Polar metabolites and lipids in colon of sedentary adult female F344 rats (HILIC positive mode)

Colon tissue was taken from six-month-old female Fischer 344 rats that served as sedentary controls in an eight-week treadmill endurance training study. Controls were placed on a stationary treadmill on the same schedule as the trained rats. Pulverized tissue was extracted in an acidified water, acetonitrile and methanol mixture and analysed by untargeted hydrophilic interaction chromatography–mass spectrometry in positive ion mode, which favours amines, amino acids, acylcarnitines and choline-containing lipids.

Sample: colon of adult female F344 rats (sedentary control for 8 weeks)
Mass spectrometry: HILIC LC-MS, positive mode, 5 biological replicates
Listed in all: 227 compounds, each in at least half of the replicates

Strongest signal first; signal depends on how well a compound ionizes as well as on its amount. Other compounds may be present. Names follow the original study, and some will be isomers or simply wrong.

Phosphocholine
Leucine
Valine
Isoleucine
Phenylalanine
CAR 2:0
PC 36:2
Asparagine
Glycerophosphocholine
SM 34:1;O2
CAR 4:0
Creatine
Tryptophan
Tyrosine
LPC 16:0
beta-Alanine
Carnitine
Betaine
Taurine
PE P-38:5
PC 30:0
PE P-36:5
Nicotinamide
Adenosine
Choline
PE 38:4
PC O-36:5
Thiamine
Inosine
PE P-38:6
Glutamine
GABA
PE 34:0
Glutathione
SDMA
SM with a 18:0 acyl chain
LPC 18:0
Pantothenic acid
SM 40:1;O2
PC 34:3
PC 32:2
ADMA
PE 36:4
SM 34:2;O2
PE 36:2
Biotin
Acetylcholine
CAR 3:0
PC O-38:6
SM with a 18:1 acyl chain
PE P-40:7
LPE 18:0
PE P-38:7
CAR 16:0
CAR 5:0
Proline
Histamine
PE 34:2
Guanosine
PE P-34:2
Cytidine
PC 34:4
1-Methylnicotinamide
PC O-34:3
Arginine
LPE 16:0
CAR 4:0;OH
SM 38:1;O2
Lysine
CAR 18:0
CAR 18:1
PE 38:6
Gamma-butyrobetaine
Cer 18:1;O2/16:0
Biliverdin
PE P-36:3
Pseudouridine
Creatinine
PC P-38:7
PE 40:6
Xanthine
LPC 18:1
LPC 18:2
PE P-34:3
N1-Acetylspermidine
Glutamic acid
Serotonin
LPE 18:1
Cer 18:1;O2/24:1
Phytosphingosine
CAR 18:2
Proline betaine
LPC 14:0
N1-Acetylspermine
5'-Methylthioadenosine
Sphingosine
CAR 14:0
Alanine
Deoxycytidine
Methionine sulfoxide
Trigonelline
Histidine
LPE 20:0
4-Pyridoxic acid
CAR 3:0;DC
Glutamyl-lysine
2'-O-Methyladenosine
N2,N2-Dimethylguanosine
N6,N6,N6-Trimethyllysine
LPC 18:3
Hydroxyproline
CAR 6:0
Citrulline
LPC 16:1
CAR 20:0
Homocysteine
Sphinganine
LPE 20:4
CAR 7:0
Methionine
Urocanic acid
SM with a 14:0 acyl chain
LPC P-18:1
Hypotaurine
CAR 20:4
LPC 24:0
LPC 20:4
CAR 8:0
CAR 14:1
Methylimidazoleacetic acid
Linoleoyl ethanolamide
LPE 18:3
3-Guanidinopropionic acid
S-Adenosylmethionine
LPC 20:3
Aspartic acid
5-Methylcytidine
5-Methylcytosine
S-Methylcysteine S-oxide
CAR 12:0
3-Methylhistidine
N4-Acetylcytidine
Imidazolepropionic acid
Glycine
LPC 20:1
LPE 18:2
Putrescine
Threonine
Urobilin
NMMA
CAR 10:0
N-Acetylleucine
Allantoin
S-Adenosylhomocysteine
Xanthosine
Uric acid
N-Acetylgalactosamine
LPC 22:6
PS P-36:2
Dimethylglycine
Serine
Pipecolic acid
N-Carbamoyl-beta-alanine
N-Acetylornithine
CAR 18:1;OH
Arachidoyl ethanolamide
Ornithine
N1-Methyl-2-pyridone-5-carboxamide
CAR 14:2
CAR 16:0;OH
LPC P-16:1
N-Methylproline
N6-Acetyllysine
Anserine
LPC 22:4
CAR 5:1
C-Glycosyltryptophan
Kynurenic acid
N-Acetylmethionine
Tryptamine
DG 34:1
Ectoine
7-Methylguanine
N-Lauroylglycine
Nicotinic acid
Imidazoleacetic acid
Biopterin
1-Methyladenosine
Glycocholic acid
N-Acetylaspartic acid
Pantothenol
CAR 12:1
Cystine
Hippuric acid
4-Guanidinobutanoic acid
N-Acetylputrescine
N6-Methyllysine
Guanidoacetic acid
N-Acetylglutamine
N-alpha-Acetylarginine
Pyridoxamine
Tyramine
Leu-Gly
CAR DC 3:0;Me
Homoarginine
N-Acetylhistamine
N-Acetylalanine
1-Methylguanosine
Acisoga
LPE 22:6
5-Hydroxytryptophol
Myristoleic acid
N6,N6-Dimethyllysine
3-Methoxytyramine
1-Methylhistamine
N-Acetylserotonin
Ala-Ala
Carnosine
Methylguanidine
Deoxyadenosine
Phenylacetylglycine
N-Acetyltryptophan
N1,N12-Diacetylspermine
CAR 26:0
Pterin
Agmatine
Cadaverine

Phosphocholine and the branched-chain amino acids give the strongest signals, followed by phenylalanine, short-chain acylcarnitines and phosphatidylcholines. Intensities reflect ionization efficiency as well as amount, so they rank well within one compound but poorly between compounds. Several gut-microbial products such as imidazolepropionic acid, urobilin and ectoine are also detected, consistent with an intestinal tissue.